# Methionine--tRNA ligase (metG) in Francisella tularensis

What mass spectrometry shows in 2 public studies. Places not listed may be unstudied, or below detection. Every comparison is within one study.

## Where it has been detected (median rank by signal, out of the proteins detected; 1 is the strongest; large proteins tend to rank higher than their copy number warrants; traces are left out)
• cultured cells [no. 280 of 1300 (1 study)]

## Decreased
• lpxD1 null mutant vs wild type, both at 18 °C — membrane-enriched fraction of Francisella tularensis subsp. novicida U112 cultures — 1.7x (n=3)
• lpxD1 null mutant vs wild type, both at 25 °C — membrane-enriched fraction of Francisella tularensis subsp. novicida U112 cultures — 1.7x (n=3)